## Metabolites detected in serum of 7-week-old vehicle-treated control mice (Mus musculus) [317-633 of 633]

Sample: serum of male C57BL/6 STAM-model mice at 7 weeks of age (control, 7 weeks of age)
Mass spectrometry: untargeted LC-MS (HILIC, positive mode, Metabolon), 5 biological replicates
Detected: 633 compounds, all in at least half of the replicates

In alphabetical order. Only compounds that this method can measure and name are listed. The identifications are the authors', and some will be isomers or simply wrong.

Imidazolelactic acid
Imidazolepropionic acid
Indole-3-carboxaldehyde
Indole-3-carboxylic acid
Indoleacetic acid
Indoleacetylglycine
Indoleacrylic acid
Indolelactic acid
Indolepropionic acid
Indoxyl glucuronide
Indoxyl sulfate
Inosine
Isocaproylglycine
Isocitric acid
Isocitric lactone
Isoleucine
Isoleucylhydroxyproline (tentative)
Isovalerylglycine
Itaconic acid
Kynurenic acid
Kynurenine
Lactic acid
Leucine
Leucylhydroxyproline (tentative)
Linoleic acid
Linoleoyl ethanolamide
LPC 16:0
LPC 16:0 (tentative)
LPC 16:1 (tentative)
LPC 18:0
LPC 18:1
LPC 18:2
LPC 18:3 (tentative)
LPC 20:4 (tentative)
LPC 24:0
LPC P-16:0 (tentative)
LPE 16:0
LPE 18:0
LPE 18:1
LPE 18:2 (tentative)
LPE 20:4 (tentative)
LPE P-16:0 (tentative)
LPE P-18:0 (tentative)
LPE P-18:1 (tentative)
LPG 16:0 (tentative)
LPG 18:0
LPG 18:2 (tentative)
LPI 16:0
LPI 18:0
LPI 18:1
LPI 18:2 (tentative)
Lysine
Lyxonic acid
Maleic acid
Malic acid
Malonic acid
Mannitol or Sorbitol
Mannonic acid (tentative)
Mannose
Methionine
Methionine sulfoxide
Methylmalonic acid
Methylphosphate
Methylsuccinic acid
Mevalonolactone
MG 14:0
MG 15:0
MG 16:0
MG 16:1 (tentative)
MG 17:1 (tentative)
MG 18:1
MG 18:2
MG 18:3
MG 20:2
MG 20:3
MG 20:4
MG 22:6
MG 22:6 (tentative)
myo-Inositol
Myristic acid
N,N-Dimethyl-Pro-Pro
N-Acetyl-1-methylhistidine (tentative)
N-Acetyl-2-aminoadipic acid
N-Acetyl-3-methylhistidine (tentative)
N-Acetyl-beta-alanine
N-Acetylalanine
N-Acetylarginine
N-Acetylasparagine
N-Acetylaspartic acid
N-Acetylaspartylglutamic acid
N-Acetylcitrulline
N-Acetylglucosamine 6-phosphate
N-Acetylglucosamine or N-Acetylgalactosamine
N-Acetylglucosaminylasparagine
N-Acetylglutamic acid
N-Acetylglutamine
N-Acetylglycine
N-Acetylhistidine
N-Acetylhomocitrulline
N-Acetylisoleucine
N-Acetylleucine
N-Acetylmethionine
N-Acetylmethionine sulfoxide
N-Acetylneuraminic acid
N-Acetylphenylalanine
N-Acetylputrescine
N-Acetylserine
N-Acetyltaurine
N-Acetylthreonine
N-Acetyltryptophan
N-Acetyltyrosine
N-Acetylvaline
N-alpha-Acetylornithine
N-delta-Acetylornithine
N-Formylmethionine
N-Glycolylneuraminic acid
N-Monomethylarginine
N-Octanoylglycine
N-Palmitoylglycine
N-Palmitoyltaurine
N-Stearoyltaurine
N1-Methyl-2-pyridone-5-carboxamide
N1-Methyl-4-pyridone-3-carboxamide
N2,N2-Dimethylguanosine
N2-Acetyllysine
N4-Acetylcytidine
N6,N6,N6-Trimethyllysine
N6,N6-Dimethyllysine
N6-Acetyllysine
N6-Carbamoylthreonyladenosine
N6-Carboxymethyllysine
N6-Methyllysine
N6-Succinyladenosine
Nicotinamide
Nicotinamide N-oxide
Nicotinamide riboside
Nonadecanoic acid
Nonanoic acid
O-Sulfotyrosine
Octadecadienedioic acid (tentative)
Octadecanedioic acid
Octadecenedioic acid
Oleic acid or Vaccenic acid
Oleoyl ethanolamide
Ophthalmic acid
Ornithine
Orotic acid
Orotidine
Oxalic acid
Oxindole
Oxindolylalanine
p-Cresol sulfate
Palmitic acid
Palmitoleic acid
Palmitoyl ethanolamide
Pantetheine
Pantoic acid
Pantothenic acid
PC 14:0/16:0
PC 14:0/20:4 (tentative)
PC 16:0/16:0
PC 16:0/16:1 (tentative)
PC 16:0/18:0
PC 16:0/18:1
PC 16:0/18:2
PC 16:0/18:3 (tentative)
PC 16:0/20:3 (tentative)
PC 16:0/20:4
PC 16:0/22:6
PC 16:1/18:2 (tentative)
PC 16:1/18:3 (tentative)
PC 18:0/18:1
PC 18:0/18:2 (tentative)
PC 18:0/22:6
PC 18:1/18:2 (tentative)
PC 18:1/22:6 (tentative)
PC 18:2/18:2
PC 18:2/18:3 (tentative)
PC 18:2/20:4 (tentative)
PC P-16:0/16:0 (tentative)
PC P-16:0/18:2 (tentative)
PC P-16:0/20:4 (tentative)
PE 16:0/18:1
PE 16:0/18:2
PE 16:0/20:4 (tentative)
PE 16:0/22:6 (tentative)
PE 18:0/18:1
PE 18:0/18:2 (tentative)
PE 18:0/20:4
PE 18:0/22:6 (tentative)
PE 18:1/18:2 (tentative)
PE 18:1/20:4 (tentative)
PE 18:1/22:6 (tentative)
PE 18:2/20:4 (tentative)
PE 18:2_18:2 (tentative)
PE P-16:0/18:1 (tentative)
PE P-16:0/20:4 (tentative)
PE P-18:0/18:1
PE P-18:0/18:2 (tentative)
PE P-18:0/20:4 (tentative)
Pentadecanoic acid
Phenol sulfate
Phenylacetylglycine
Phenylacetyltaurine
Phenylalanine
Phenyllactic acid
Phenylpyruvic acid
Phosphate
Phosphocholine
Phosphoethanolamine
PI 16:0/18:2
PI 16:0/20:4 (tentative)
PI 18:0/18:2
PI 18:0/20:4
PI 18:1/20:4 (tentative)
Picolinic acid
Pimeloylcarnitine or 3-Methyladipoylcarnitine
Pipecolic acid
Pro-Hyp-Pro
Proline
Prolylglycine
Propionylglycine
Pseudouridine
Putrescine
Pyridoxal
Pyroglutamic acid
Pyruvic acid
Quinolinic acid
Retinol
Ribitol
Riboflavin
Ribonic acid
Ribose
Ribose 1-phosphate
S-Adenosylhomocysteine
S-Methylcysteine
S-Sulfocysteine
Salicylic acid
Sarcosine
Sebacic acid
Sedoheptulose
Sedoheptulose 7-phosphate
Serine
Serotonin
SM 18:0;O2/16:0 (tentative)
SM 18:0;O2/22:0 (tentative)
SM 18:1;O2/18:0
SM 18:1;O2/18:1 or SM 18:2;O2/18:0
SM 18:1;O2/22:0 (tentative)
SM 18:1;O2/22:1 or SM 18:2;O2/22:0 or SM 16:1;O2/24:1 (tentative)
SM 18:1;O2/23:0 (tentative)
SM 18:1;O2/24:0
SM 18:1;O2/24:1 or SM 18:2;O2/24:0 (tentative)
SM 18:2;O2/16:0 or SM 18:1;O2/16:1 (tentative)
SM 18:2;O2/18:1 (tentative)
SM 18:2;O2/23:1 (tentative)
SM 18:2;O2/24:2 (tentative)
SM 33:1;O2 (tentative)
SM 34:1;O2
SM 35:1;O2
SM 36:0;O2 (tentative)
SM 37:1;O2 (tentative)
SM 38:2;O2 (tentative)
SM 39:1;O2 (tentative)
SM 39:2;O2 (tentative)
SM 40:3;O2 (tentative)
SM 41:2;O2 (tentative)
SM 42:3;O2 (tentative)
Spermidine
Sphingadienine
Sphinganine
Sphinganine 1-phosphate
Sphingosine
Sphingosine 1-phosphate
Stachydrine
Stearic acid
Stearoyl ethanolamide
Suberic acid
Succinic acid
Succinoyltaurine
Succinylcarnitine
Sucrose
Sulfate (tentative)
Tartronic acid
Taurine
Taurochenodeoxycholic acid
Taurocholic acid
Taurodeoxycholic acid
Taurohyodeoxycholic acid
Tauromuricholic acid
Tauroursodeoxycholic acid
Tetradecanedioic acid
Thiamine
Thiamine monophosphate
Thioproline
Threonic acid
Threonine
Tiglylglycine
trans-4-Hydroxyproline
Tricarballylic acid
Trigonelline
Tryptophan
Tyrosine
Undecanoic acid
Uracil
Urea
Uric acid
Uridine
Urocanic acid
Ursocholic acid
Ursodeoxycholic acid
Valeric acid
Valerylglycine
Valine
Xanthine
Xanthosine
Xanthurenic acid